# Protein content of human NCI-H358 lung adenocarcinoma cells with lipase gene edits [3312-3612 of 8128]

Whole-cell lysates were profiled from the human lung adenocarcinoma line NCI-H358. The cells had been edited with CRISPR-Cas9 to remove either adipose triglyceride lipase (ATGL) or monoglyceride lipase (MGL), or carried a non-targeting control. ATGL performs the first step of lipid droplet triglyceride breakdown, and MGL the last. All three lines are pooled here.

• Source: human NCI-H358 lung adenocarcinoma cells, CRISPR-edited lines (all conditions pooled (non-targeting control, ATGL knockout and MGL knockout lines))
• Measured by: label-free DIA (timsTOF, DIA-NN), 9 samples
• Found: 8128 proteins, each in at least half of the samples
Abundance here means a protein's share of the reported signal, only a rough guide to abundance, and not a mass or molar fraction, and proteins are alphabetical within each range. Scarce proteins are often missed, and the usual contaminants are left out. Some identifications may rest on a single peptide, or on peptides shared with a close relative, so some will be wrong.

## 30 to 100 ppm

| symbol | protein name |
| --- | --- |
| ABHD11 | sn-1-specific diacylglycerol lipase ABHD11 |
| ABI1 | Abl interactor 1 |
| ABRAXAS2 | BRISC complex subunit Abraxas 2 |
| ACYP2 | Acylphosphatase-2 |
| AFG2B | ATPase family gene 2 protein homolog B |
| AGFG1 | Arf-GAP domain and FG repeat-containing protein 1 |
| AHCTF1 | Protein ELYS |
| AKAP17A | A-kinase anchor protein 17A |
| AKT1S1 | Proline-rich AKT1 substrate 1 |
| ALG5 | Dolichyl-phosphate beta-glucosyltransferase |
| AP2A2 | AP-2 complex subunit alpha-2 |
| APLP2 | Amyloid beta precursor like protein 2 |
| APOBEC3C | DNA dC->dU-editing enzyme APOBEC-3C |
| APPL1 | DCC-interacting protein 13-alpha |
| ARFIP2 | Arfaptin-2 |
| ARFRP1 | ADP-ribosylation factor-related protein 1 |
| ARHGAP35 | Rho GTPase-activating protein 35 |
| ARHGEF16 | Rho guanine nucleotide exchange factor 16 |
| ARIH1 | E3 ubiquitin-protein ligase ARIH1 |
| ARL8A | ADP-ribosylation factor-like protein 8A |
| ASMTL | Probable bifunctional dTTP/UTP pyrophosphatase/methyltransferase protein |
| ATG5 | Autophagy protein 5 |
| ATG7 | Ubiquitin-like modifier-activating enzyme ATG7 |
| ATL2 | Atlastin-2 |
| ATP11C | Phospholipid-transporting ATPase IG |
| ATP2B4 | Plasma membrane calcium-transporting ATPase 4 |
| ATP6AP2 | Renin receptor |
| B2M | Beta-2-microglobulin |
| BCL3 | B-cell lymphoma 3 protein |
| BCS1L | Mitochondrial chaperone BCS1 |
| BPHL | Serine hydrolase BPHL |
| BPTF | Nucleosome-remodeling factor subunit BPTF |
| C19orf53 | Leydig cell tumor 10 kDa protein homolog |
| CAP2 | Adenylyl cyclase-associated protein 2 |
| CCDC12 | Coiled-coil domain-containing protein 12 |
| CCDC43 | Coiled-coil domain-containing protein 43 |
| CCNB2 | G2/mitotic-specific cyclin-B2 |
| CCS | Copper chaperone for superoxide dismutase |
| CCZ1B/CCZ1 | Vacuolar fusion protein CCZ1 homolog B |
| CDC20 | Cell division cycle protein 20 homolog |
| CDC23 | Cell division cycle protein 23 homolog |
| CDK16 | Cyclin-dependent kinase 16 |
| CDK5 | Cyclin-dependent kinase 5 |
| CDK6 | Cyclin-dependent kinase 6 |
| CENPC | Centromere protein C |
| CENPF | Centromere protein F |
| CEP131 | Centrosomal protein of 131 kDa |
| CEP78 | Centrosomal protein of 78 kDa |
| CGGBP1 | CGG triplet repeat-binding protein 1 |
| CHID1 | Chitinase domain-containing protein 1 |
| CHTOP | Chromatin target of PRMT1 protein |
| CKS1B | Cyclin-dependent kinases regulatory subunit 1 |
| CLCC1 | Chloride channel CLIC-like protein 1 |
| CLPTM1L | Lipid scramblase CLPTM1L |
| CMIP | C-Maf-inducing protein |
| CNOT10 | CCR4-NOT transcription complex subunit 10 |
| CNOT9 | CCR4-NOT transcription complex subunit 9 |
| COA7 | Cytochrome c oxidase assembly factor 7 |
| COG3 | Conserved oligomeric Golgi complex subunit 3 |
| COG7 | Conserved oligomeric Golgi complex subunit 7 |
| COPG2 | Coatomer subunit gamma-2 |
| CPSF4 | Cleavage and polyadenylation specificity factor subunit 4 |
| CTU2 | Cytoplasmic tRNA 2-thiolation protein 2 |
| CUL2 | Cullin-2 |
| DAG1 | Dystroglycan 1 |
| DCAF16 | DDB1- and CUL4-associated factor 16 |
| DCTN4 | Dynactin subunit 4 |
| DCUN1D1 | DCN1-like protein 1 |
| DDX10 | Probable ATP-dependent RNA helicase DDX10 |
| DDX49 | Probable ATP-dependent RNA helicase DDX49 |
| DHX57 | Putative ATP-dependent RNA helicase DHX57 |
| DIDO1 | Death-inducer obliterator 1 |
| DNAAF2 | Protein kintoun |
| DNAJC13 | DnaJ homolog subfamily C member 13 |
| DNAJC7 | DnaJ homolog subfamily C member 7 |
| DNASE2 | Deoxyribonuclease-2-alpha |
| DOCK7 | Dedicator of cytokinesis protein 7 |
| DOHH | Deoxyhypusine hydroxylase |
| DPF2 | Zinc finger protein ubi-d4 |
| DPY19L1 | Protein C-mannosyl-transferase DPY19L1 |
| DSCC1 | Sister chromatid cohesion protein DCC1 |
| EDC3 | Enhancer of mRNA-decapping protein 3 |
| EHBP1 | EH domain-binding protein 1 |
| EIF4EBP1 | Eukaryotic translation initiation factor 4E-binding protein 1 |
| EIPR1 | EARP and GARP complex-interacting protein 1 |
| EML2 | Echinoderm microtubule-associated protein-like 2 |
| EPM2AIP1 | EPM2A-interacting protein 1 |
| ERCC3 | General transcription and DNA repair factor IIH helicase/translocase subunit XPB |
| ERLEC1 | Endoplasmic reticulum lectin 1 |
| EXOC2 | Exocyst complex component 2 |
| EXOC5 | Exocyst complex component 5 |
| FAM114A1 | Protein NOXP20 |
| FAM83D | Protein FAM83D |
| FANCD2 | Fanconi anemia group D2 protein |
| FN1 | Fibronectin |
| FOXRED1 | FAD-dependent oxidoreductase domain-containing protein 1 |
| FXR2 | RNA-binding protein FXR2 |
| GCDH | Glutaryl-CoA dehydrogenase, mitochondrial |
| GCHFR | GTP cyclohydrolase 1 feedback regulatory protein |
| GFER | FAD-linked sulfhydryl oxidase ALR |
| GGCX | Vitamin K-dependent gamma-carboxylase |
| GHITM | Growth hormone-inducible transmembrane protein |
| GINS1 | DNA replication complex GINS protein PSF1 |
| GLE1 | mRNA export factor GLE1 |
| GLYR1 | Cytokine-like nuclear factor N-PAC |
| GNB1L | Guanine nucleotide-binding protein subunit beta-like protein 1 |
| GNG5 | Guanine nucleotide-binding protein G(I)/G(S)/G(O) subunit gamma-5 |
| GOLGA5 | Golgin subfamily A member 5 |
| GOLPH3L | Golgi phosphoprotein 3-like |
| GPAT3 | Glycerol-3-phosphate acyltransferase 3 |
| GPATCH11 | G patch domain-containing protein 11 |
| GPX8 | Probable glutathione peroxidase 8 |
| GRIPAP1 | GRIP1-associated protein 1 |
| GTF2A2 | Transcription initiation factor IIA subunit 2 |
| GTF2E2 | Transcription initiation factor IIE subunit beta |
| HARS2 | Histidine--tRNA ligase, mitochondrial |
| HDHD5 | Haloacid dehalogenase-like hydrolase domain-containing 5 |
| HELLS | Lymphoid-specific helicase |
| HERC4 | Probable E3 ubiquitin-protein ligase HERC4 |
| HMG20A | High mobility group protein 20A |
| HMGN2 | Non-histone chromosomal protein HMG-17 |
| HS2ST1 | Heparan sulfate 2-O-sulfotransferase 1 |
| HSBP1 | Heat shock factor-binding protein 1 |
| IDH3G | Isocitrate dehydrogenase [NAD] subunit gamma, mitochondrial |
| IDI1 | Isopentenyl-diphosphate Delta-isomerase 1 |
| IFI16 | Gamma-interferon-inducible protein 16 |
| IFIT3 | Interferon-induced protein with tetratricopeptide repeats 3 |
| IGF2R | Cation-independent mannose-6-phosphate receptor |
| IKBKG | NF-kappa-B essential modulator |
| INTS2 | Integrator complex subunit 2 |
| INTS6 | Integrator complex subunit 6 |
| ITGA2 | Integrin alpha-2 |
| ITPKC | Inositol-trisphosphate 3-kinase C |
| KDF1 | Keratinocyte differentiation factor 1 |
| KDM3B | Lysine-specific demethylase 3B |
| KNTC1 | Kinetochore-associated protein 1 |
| LIMCH1 | LIM and calponin homology domains-containing protein 1 |
| LLGL2 | LLGL scribble cell polarity complex component 2 |
| LLPH | Protein LLP homolog |
| LRRFIP2 | Leucine-rich repeat flightless-interacting protein 2 |
| LUZP1 | Leucine zipper protein 1 |
| MCFD2 | Multiple coagulation factor deficiency protein 2 |
| MCM3AP | Germinal-center associated nuclear protein |
| MCMBP | Mini-chromosome maintenance complex-binding protein |
| MCRIP1 | Mapk-regulated corepressor-interacting protein 1 |
| MDP1 | Magnesium-dependent phosphatase 1 |
| MED20 | Mediator of RNA polymerase II transcription subunit 20 |
| MEPCE | 7SK snRNA methylphosphate capping enzyme |
| MFGE8 | Lactadherin |
| MGAT2 | Alpha-1,6-mannosyl-glycoprotein 2-beta-N-acetylglucosaminyltransferase |
| MICOS13 | MICOS complex subunit MIC13 |
| MIDEAS | Mitotic deacetylase-associated SANT domain protein |
| MIEN1 | Migration and invasion enhancer 1 |
| MMGT1 | ER membrane protein complex subunit 5 |
| MORC2 | ATPase MORC2 |
| MORF4L1 | Mortality factor 4-like protein 1 |
| MOV10 | Helicase MOV-10 |
| MPG | DNA-3-methyladenine glycosylase |
| MPZL1 | Myelin protein zero-like protein 1 |
| MRPL20 | Large ribosomal subunit protein bL20m |
| MRPL27 | Large ribosomal subunit protein bL27m |
| MRPL34 | Large ribosomal subunit protein bL34m |
| MT-CO1 | Cytochrome c oxidase subunit 1 |
| MT-ND3 | NADH-ubiquinone oxidoreductase chain 3 |
| MTMR2 | Phosphatidylinositol-3,5-bisphosphate 3-phosphatase MTMR2 |
| MYO5A | Unconventional myosin-Va |
| MYO5C | Unconventional myosin-Vc |
| NDOR1 | NADPH-dependent diflavin oxidoreductase 1 |
| NDUFS4 | NADH dehydrogenase [ubiquinone] iron-sulfur protein 4, mitochondrial |
| NFKB1 | Nuclear factor NF-kappa-B p105 subunit |
| NFXL1 | NF-X1-type zinc finger protein NFXL1 |
| NMRAL1 | NmrA-like family domain-containing protein 1 |
| NSD2 | Histone-lysine N-methyltransferase NSD2 |
| NTPCR | Cancer-related nucleoside-triphosphatase |
| NUDT16L1 | Tudor-interacting repair regulator protein |
| NUP58 | Nucleoporin p58/p45 |
| OARD1 | ADP-ribose glycohydrolase OARD1 |
| OASL | 2'-5'-oligoadenylate synthase-like protein |
| OCLN | Occludin |
| OGA | Protein O-GlcNAcase |
| OPA3 | Optic atrophy 3 protein |
| ORC2 | Origin recognition complex subunit 2 |
| OSBPL3 | Oxysterol-binding protein-related protein 3 |
| OXA1L | Mitochondrial inner membrane protein OXA1L |
| PACS1 | Phosphofurin acidic cluster sorting protein 1 |
| PALM2AKAP2 | PALM2-AKAP2 fusion protein |
| PARP4 | Protein mono-ADP-ribosyltransferase PARP4 |
| PCCB | Propionyl-CoA carboxylase beta chain, mitochondrial |
| PCDH1 | Protocadherin-1 |
| PCF11 | Pre-mRNA cleavage complex 2 protein Pcf11 |
| PCK2 | Phosphoenolpyruvate carboxykinase [GTP], mitochondrial |
| PCTP | Phosphatidylcholine transfer protein |
| PDRG1 | p53 and DNA damage-regulated protein 1 |
| PGM3 | Phosphoacetylglucosamine mutase |
| PHKG2 | Phosphorylase b kinase gamma catalytic chain, liver/testis isoform |
| PIEZO1 | Piezo-type mechanosensitive ion channel component 1 |
| PIGG | GPI ethanolamine phosphate transferase 2, catalytic subunit |
| PIH1D1 | PIH1 domain-containing protein 1 |
| PIK3R4 | Phosphoinositide 3-kinase regulatory subunit 4 |
| PIN1 | Peptidyl-prolyl cis-trans isomerase NIMA-interacting 1 |
| PITPNA | Phosphatidylinositol transfer protein alpha isoform |
| PLBD2 | Putative phospholipase B-like 2 |
| PLPP6 | Polyisoprenoid diphosphate/phosphate phosphohydrolase PLPP6 |
| POLR1B | DNA-directed RNA polymerase I subunit RPA2 |
| POLR1E | DNA-directed RNA polymerase I subunit RPA49 |
| POLR2I | DNA-directed RNA polymerase II subunit RPB9 |
| POLR3G | DNA-directed RNA polymerase III subunit RPC7 |
| PPCS | Phosphopantothenate--cysteine ligase |
| PPIL4 | Peptidyl-prolyl cis-trans isomerase-like 4 |
| PPM1A | Protein phosphatase 1A |
| PPP1R8 | Nuclear inhibitor of protein phosphatase 1 |
| PPP4R2 | Serine/threonine-protein phosphatase 4 regulatory subunit 2 |
| PRKCH | Protein kinase C eta type |
| PRR12 | Proline-rich protein 12 |
| PSMG3 | Proteasome assembly chaperone 3 |
| PTPN23 | Tyrosine-protein phosphatase non-receptor type 23 |
| PTTG1IP | Pituitary tumor-transforming gene 1 protein-interacting protein |
| PUDP | Pseudouridine-5'-phosphatase |
| PUS1 | Pseudouridylate synthase 1 homolog |
| PUS7L | Pseudouridylate synthase PUS7L |
| PYCR2 | Pyrroline-5-carboxylate reductase 2 |
| PYGO2 | Pygopus homolog 2 |
| RAB3D | Ras-related protein Rab-3D |
| RAB4A | Ras-related protein Rab-4A |
| RAB9A | Ras-related protein Rab-9A |
| RABEPK | Rab9 effector protein with kelch motifs |
| RAMAC | RNA guanine-N7 methyltransferase activating subunit |
| RBIS | Ribosomal biogenesis factor |
| RBM33 | RNA-binding protein 33 |
| RBM5 | RNA-binding protein 5 |
| RBM7 | RNA-binding protein 7 |
| RFX1 | MHC class II regulatory factor RFX1 |
| RGS14 | Regulator of G-protein signaling 14 |
| RRAGC | Ras-related GTP-binding protein C |
| RUNX1 | Runt-related transcription factor 1 |
| SAAL1 | Protein SAAL1 |
| SAP30BP | SAP30-binding protein |
| SAPCD2 | Suppressor APC domain-containing protein 2 |
| SCIN | Scinderin |
| SEL1L | Protein sel-1 homolog 1 |
| SH3BP1 | SH3 domain-binding protein 1 |
| SHARPIN | Sharpin |
| SIGMAR1 | Sigma non-opioid intracellular receptor 1 |
| SIN3B | Paired amphipathic helix protein Sin3b |
| SLC39A10 | Zinc transporter ZIP10 |
| SNAP23 | Synaptosomal-associated protein 23 |
| SNAP29 | Synaptosomal-associated protein 29 |
| SNTB2 | Beta-2-syntrophin |
| SNX4 | Sorting nexin-4 |
| SNX9 | Sorting nexin-9 |
| SORT1 | Sortilin |
| SPTBN2 | Spectrin beta chain, non-erythrocytic 2 |
| SSH3 | Protein phosphatase Slingshot homolog 3 |
| STAM | Signal transducing adapter molecule 1 |
| STAM2 | Signal transducing adapter molecule 2 |
| STAT3 | Signal transducer and activator of transcription 3 |
| STEEP1 | STING ER exit protein |
| STX6 | Syntaxin-6 |
| SUPT5H | Transcription elongation factor SPT5 |
| SUZ12 | Polycomb protein SUZ12 |
| SYTL1 | Synaptotagmin-like protein 1 |
| TAP1 | Antigen peptide transporter 1 |
| TBC1D9B | TBC1 domain family member 9B |
| TDP1 | Tyrosyl-DNA phosphodiesterase 1 |
| TFIP11 | Tuftelin-interacting protein 11 |
| THOC5 | THO complex subunit 5 |
| TIMM22 | Mitochondrial import inner membrane translocase subunit Tim22 |
| TLK2 | Serine/threonine-protein kinase tousled-like 2 |
| TMA16 | Translation machinery-associated protein 16 |
| TMEM201 | Transmembrane protein 201 |
| TMEM205 | Transmembrane protein 205 |
| TMEM38B | Trimeric intracellular cation channel type B |
| TOM1L1 | TOM1-like protein 1 |
| TRAPPC4 | Trafficking protein particle complex subunit 4 |
| TRAPPC5 | Trafficking protein particle complex subunit 5 |
| TTI1 | TELO2-interacting protein 1 homolog |
| TUBGCP2 | Gamma-tubulin complex component 2 |
| TUBGCP3 | Gamma-tubulin complex component 3 |
| TUBGCP5 | Gamma-tubulin complex component 5 |
| UBR1 | E3 ubiquitin-protein ligase UBR1 |
| UPF3B | Regulator of nonsense transcripts 3B |
| UQCC1 | Ubiquinol-cytochrome c reductase complex assembly factor 1 |
| USP16 | Ubiquitin carboxyl-terminal hydrolase 16 |
| USP21 | Ubiquitin carboxyl-terminal hydrolase 21 |
| USP28 | Ubiquitin carboxyl-terminal hydrolase 28 |
| USP48 | Ubiquitin carboxyl-terminal hydrolase 48 |
| UTP14A | U3 small nucleolar RNA-associated protein 14 homolog A |
| UTRN | Utrophin |
| VAC14 | Protein VAC14 homolog |
| VASN | Vasorin |
| VPS33A | Vacuolar protein sorting-associated protein 33A |
| VPS35L | VPS35 endosomal protein-sorting factor-like |
| VPS50 | Syndetin |
| WLS | Protein wntless homolog |
| XRCC3 | DNA repair protein XRCC3 |
| YIPF3 | Protein YIPF3 |
| YIPF4 | Protein YIPF4 |
| YRDC | Threonylcarbamoyl-AMP synthase |
| ZGPAT | Zinc finger CCCH-type with G patch domain-containing protein |
| ZMYND8 | MYND-type zinc finger-containing chromatin reader ZMYND8 |
| ZNF148 | Zinc finger protein 148 |